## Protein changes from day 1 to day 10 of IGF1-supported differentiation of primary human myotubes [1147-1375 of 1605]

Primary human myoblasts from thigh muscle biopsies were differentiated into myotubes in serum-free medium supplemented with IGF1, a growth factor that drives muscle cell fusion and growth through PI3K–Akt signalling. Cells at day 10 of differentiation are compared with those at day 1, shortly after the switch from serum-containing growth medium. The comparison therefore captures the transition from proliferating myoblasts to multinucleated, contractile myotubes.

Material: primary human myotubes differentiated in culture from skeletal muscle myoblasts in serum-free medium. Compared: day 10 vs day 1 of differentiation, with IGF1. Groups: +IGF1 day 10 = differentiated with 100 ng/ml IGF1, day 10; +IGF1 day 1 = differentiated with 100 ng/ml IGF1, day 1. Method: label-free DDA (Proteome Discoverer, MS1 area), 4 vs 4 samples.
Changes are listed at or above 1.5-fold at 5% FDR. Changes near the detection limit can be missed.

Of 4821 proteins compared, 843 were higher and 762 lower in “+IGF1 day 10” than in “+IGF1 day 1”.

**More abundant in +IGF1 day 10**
gene_name	fold	same_direction_in
GABPA	1.8-fold	4/4
PARK7	1.8-fold	4/4
PLIN3	1.8-fold	4/4
TMF1	1.8-fold	4/4
ATP5PB	1.8-fold	4/4
SUPV3L1	1.8-fold	4/4
CALCOCO1	1.8-fold	4/4
BCAS1	1.8-fold	4/4
CRIP2	1.8-fold	4/4
MAMDC2	1.8-fold	4/4
COL6A1	1.8-fold	4/4
NFKB2	1.8-fold	4/4
CD276	1.8-fold	4/4
AKAP1	1.8-fold	4/4
KCTD12	1.8-fold	4/4
COL5A2	1.8-fold	4/4
EPHB3	1.8-fold	4/4
COPZ2	1.8-fold	4/4
DCUN1D1	1.8-fold	4/4
IMP4	1.8-fold	4/4
PRKAR2A	1.8-fold	4/4
TTC9C	1.8-fold	4/4
SUCLA2	1.8-fold	4/4
CSTB	1.8-fold	4/4
CYBRD1	1.8-fold	4/4
DNAJC13	1.8-fold	4/4
KATNAL1	1.8-fold	4/4
ST13	1.8-fold	4/4
LAMB2	1.8-fold	4/4
PRDX6	1.8-fold	4/4
SPG7	1.8-fold	4/4
AKR1B15	1.8-fold	4/4
LDLR	1.8-fold	4/4
ATP5MG	1.8-fold	4/4
RBBP4	1.8-fold	4/4
LEMD3	1.8-fold	4/4
GET4	1.8-fold	4/4
S100A13	1.8-fold	4/4
TMEM205	1.7-fold	4/4
ATP5F1C	1.7-fold	4/4
ARHGEF10	1.7-fold	4/4
CCDC90B	1.7-fold	4/4
COL14A1	1.7-fold	4/4
AKR1C3	1.7-fold	4/4
NIT2	1.7-fold	4/4
CEP170	1.7-fold	4/4
TPPP3	1.7-fold	4/4
UCHL1	1.7-fold	4/4
NBN	1.7-fold	4/4
SLC35F6	1.7-fold	4/4
TP53I3	1.7-fold	4/4
EIF1AY	1.7-fold	2/2
INF2	1.7-fold	4/4
MYPN	1.7-fold	4/4
ATG9A	1.7-fold	4/4
WDR12	1.7-fold	4/4
GOLGA4	1.7-fold	4/4
RMDN3	1.7-fold	4/4
ASNS	1.7-fold	4/4
GOLGA3	1.7-fold	4/4
MAN2B1	1.7-fold	4/4
FAT1	1.7-fold	4/4
APOL2	1.7-fold	4/4
VLDLR	1.7-fold	4/4
BORCS5	1.7-fold	4/4
GARS1	1.7-fold	4/4
ATAT1	1.7-fold	4/4
ARL8A	1.7-fold	4/4
PLEKHF1	1.7-fold	4/4
CFL2	1.7-fold	4/4
ITGA1	1.7-fold	4/4
AHCY	1.7-fold	4/4
NUMA1	1.7-fold	4/4
MRPS17	1.7-fold	4/4
HSPA4L	1.7-fold	4/4
DECR1	1.7-fold	4/4
PSMB6	1.7-fold	4/4
NCDN	1.7-fold	4/4
TUBB2A	1.7-fold	4/4
LMCD1	1.7-fold	4/4
TST	1.7-fold	4/4
NUTF2	1.7-fold	4/4
CLCN5	1.7-fold	4/4
SF3B3	1.7-fold	4/4
SAMD4A	1.7-fold	4/4
ALDOA	1.7-fold	4/4
DERL1	1.7-fold	4/4
CIRBP	1.7-fold	4/4
CAND2	1.7-fold	4/4
PPIC	1.7-fold	4/4
PCYT2	1.7-fold	4/4
MDH1	1.7-fold	4/4
HAGH	1.7-fold	4/4
RWDD1	1.7-fold	4/4
AKR1A1	1.7-fold	4/4
ATP5PO	1.7-fold	4/4
PES1	1.7-fold	4/4
NDUFAB1	1.7-fold	4/4
EIF3A	1.7-fold	4/4
TUBA8	1.7-fold	4/4
ACADM	1.7-fold	4/4
SLC12A2	1.7-fold	4/4
FBXO22	1.7-fold	4/4
CROCC	1.7-fold	4/4
GALNS	1.7-fold	4/4
ERP44	1.7-fold	4/4
PTMS	1.7-fold	4/4
MMUT	1.7-fold	4/4
TPM1	1.7-fold	4/4
AFG3L2	1.6-fold	4/4
FKBP3	1.6-fold	4/4
MACF1	1.6-fold	4/4
SARS1	1.6-fold	4/4
AK3	1.6-fold	4/4
TXNDC17	1.6-fold	3/3

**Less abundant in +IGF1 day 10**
gene	fold	same_direction_in
GLTP	1.7-fold	4/4
LRRC57	1.7-fold	4/4
HNRNPLL	1.7-fold	4/4
PITHD1	1.7-fold	4/4
PXMP2	1.7-fold	4/4
LIN7C	1.7-fold	4/4
CCDC80	1.7-fold	4/4
DEK	1.7-fold	4/4
TUBGCP3	1.7-fold	4/4
MCM6	1.7-fold	4/4
VPS4B	1.7-fold	4/4
TXNRD1	1.7-fold	4/4
LUZP1	1.7-fold	4/4
CAV2	1.7-fold	4/4
SMAP	1.7-fold	4/4
RAB8B	1.7-fold	4/4
CRYL1	1.7-fold	4/4
H1-2	1.7-fold	4/4
PLEKHO2	1.7-fold	4/4
FAM98B	1.7-fold	4/4
ARFIP1	1.7-fold	4/4
PDS5B	1.7-fold	4/4
HLA-C	1.7-fold	4/4
CAVIN2	1.7-fold	4/4
IQGAP1	1.7-fold	4/4
AHCYL1	1.7-fold	4/4
KLHL22	1.7-fold	4/4
PGAM1	1.7-fold	4/4
SESTD1	1.7-fold	4/4
TRADD	1.7-fold	4/4
LLGL1	1.7-fold	4/4
THOC2	1.7-fold	4/4
ANKRD28	1.7-fold	4/4
RANBP1	1.7-fold	4/4
NF1	1.7-fold	4/4
GFPT2	1.7-fold	4/4
ITGB1	1.7-fold	4/4
GTF2F2	1.7-fold	4/4
CHMP1B	1.7-fold	4/4
WDR82	1.7-fold	4/4
RTF2	1.7-fold	4/4
NHERF1	1.7-fold	4/4
CPNE3	1.7-fold	4/4
FAF1	1.7-fold	4/4
RBM42	1.7-fold	4/4
CTNNB1	1.7-fold	4/4
TRIR	1.7-fold	4/4
LMNB2	1.7-fold	4/4
CARS2	1.7-fold	4/4
TBL3	1.7-fold	4/4
GPSM1	1.7-fold	4/4
IKBIP	1.7-fold	4/4
RAB5C	1.6-fold	4/4
TGOLN2	1.6-fold	4/4
SLC8A1	1.6-fold	4/4
EPS8L2	1.6-fold	4/4
SQOR	1.6-fold	4/4
KIF2B	1.6-fold	4/4
HMGA1	1.6-fold	4/4
CFDP1	1.6-fold	4/4
H2BC18	1.6-fold	4/4
SMG9	1.6-fold	4/4
CNPY3	1.6-fold	4/4
FBXL18	1.6-fold	4/4
NAT10	1.6-fold	4/4
RAB34	1.6-fold	4/4
CSE1L	1.6-fold	4/4
ZNF207	1.6-fold	4/4
DFFA	1.6-fold	4/4
TUBA1C	1.6-fold	4/4
ROCK2	1.6-fold	4/4
CLIP2	1.6-fold	4/4
TXLNA	1.6-fold	4/4
ATXN2	1.6-fold	4/4
ENAH	1.6-fold	4/4
CALU	1.6-fold	4/4
SELENOO	1.6-fold	3/3
POGLUT3	1.6-fold	4/4
CNN3	1.6-fold	4/4
PPOX	1.6-fold	4/4
TBL2	1.6-fold	4/4
NUP160	1.6-fold	4/4
TRAM1	1.6-fold	4/4
LZTFL1	1.6-fold	4/4
UAP1	1.6-fold	4/4
ANAPC7	1.6-fold	4/4
NMT2	1.6-fold	4/4
CFAP20	1.6-fold	4/4
G6PD	1.6-fold	4/4
MYDGF	1.6-fold	4/4
RANBP3	1.6-fold	4/4
NTM	1.6-fold	4/4
OGFOD3	1.6-fold	4/4
DDX49	1.6-fold	4/4
PRPF4	1.6-fold	4/4
TRIP6	1.6-fold	4/4
SUMF2	1.6-fold	4/4
VPS41	1.6-fold	4/4
MRPL9	1.6-fold	4/4
DDX18	1.6-fold	4/4
IPO8	1.6-fold	4/4
SGPL1	1.6-fold	4/4
TMCO3	1.6-fold	4/4
HERC4	1.6-fold	4/4
NUP153	1.6-fold	4/4
TBC1D10B	1.6-fold	4/4
HACD3	1.6-fold	4/4
SAE1	1.6-fold	4/4
PIP5K1A	1.6-fold	4/4
AIP	1.6-fold	4/4
PPM1G	1.6-fold	4/4
HNRNPU	1.6-fold	4/4
HAL	1.6-fold	4/4
LIG3	1.6-fold	4/4